# DNA-directed RNA polymerase subunit (rpoa-1) in Caenorhabditis elegans [G5ED21]

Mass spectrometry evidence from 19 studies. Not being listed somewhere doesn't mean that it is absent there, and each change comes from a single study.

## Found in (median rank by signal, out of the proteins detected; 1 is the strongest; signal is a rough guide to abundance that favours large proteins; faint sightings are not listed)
• adult worm — rank 160 of 2100 (1 study)
• whole body (Caenorhabditis elegans with Salmonella enterica) — rank 160 of 320 (1 study)
• gonad — rank 450 of 2500 (1 study)
• young adult — rank 790 of 5200 (2 studies, 310 to 1300)
• whole animal — rank 1300 of 4700 (4 studies, 810 to 1500)
• dauer larva — rank 1400 of 3100 (1 study)
• larva — rank 1500 of 3300 (1 study)
• whole organism — rank 1800 of 4500 (5 studies, 1400 to 2800)
• whole body — rank 2600 of 4900 (4 studies, 130 to 3500)

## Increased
• whole adult Caenorhabditis elegans worms fed E. coli HT115; tif-1A RNAi vs control RNAi at adult day 12: 1.8× (n=5)
• whole adult Caenorhabditis elegans worms fed E. coli HT115; ncl-1 RNAi vs control RNAi at adult day 2: 1.7× (n=5)
• whole adult Caenorhabditis elegans worms fed E. coli HT115; ncl-1 RNAi vs control RNAi at adult day 6: 2.4× (n=5)
• whole adult Caenorhabditis elegans worms fed E. coli HT115; ncl-1 RNAi vs control RNAi at adult day 12: 3.4× (n=5)

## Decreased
• soluble fraction of lysate from non-synchronized hsp-17 deletion Caenorhabditis elegans heated at 37 °C; added Hsp17 vs no added chaperone: 1.7× (n=4)
• soluble fraction of lysate from non-synchronized hsp-17 deletion Caenorhabditis elegans heated at 37 °C; added Sip1 vs no added chaperone: 2.7× (n=4)
• whole adult Caenorhabditis elegans worms fed E. coli HT115; adult day 12 vs adult day 2, both control RNAi: 2.1× (n=5)

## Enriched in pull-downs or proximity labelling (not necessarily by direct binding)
• antiserum co-immunoprecipitations from lysate of mixed-stage Caenorhabditis elegans worms; Sip1 pull-down vs pre-immune serum control, at 20 °C: 2.4× (n=3)

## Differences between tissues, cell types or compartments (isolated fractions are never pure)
• Caenorhabditis elegans; gonad vs intestine, tissue pooled from five worms: 7× higher (n=4)